**A0A1W2PP11 (Presenilin-associated rhomboid-like protein, mitochondrial) in Homo sapiens**

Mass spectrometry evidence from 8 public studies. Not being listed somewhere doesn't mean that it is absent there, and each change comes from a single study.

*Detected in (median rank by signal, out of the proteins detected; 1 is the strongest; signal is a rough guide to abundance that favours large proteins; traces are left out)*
  K029A cells | rank 2900 of 6600 (1 study)
  MEL202 R625G-DEG cells | rank 3800 of 7900 (1 study)
  THP-1 cells | rank 3300 of 4800 (1 study)
  T24 cells | rank 3700 of 5700 (1 study)
  HT-1080 cells | rank 4700 of 8900 (1 study)
  HCT116 cells | rank 5000 of 8300 (1 study)
  GSC456 glioblastoma stem cells | rank 4800 of 7000 (1 study)

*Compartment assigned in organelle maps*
  mitochondrion | SGBS adipocytes

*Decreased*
  chronic BRAF-inhibitor resistant vs parental, both DMSO-treated [human K029A melanoma cells]: 2.7× (n=3)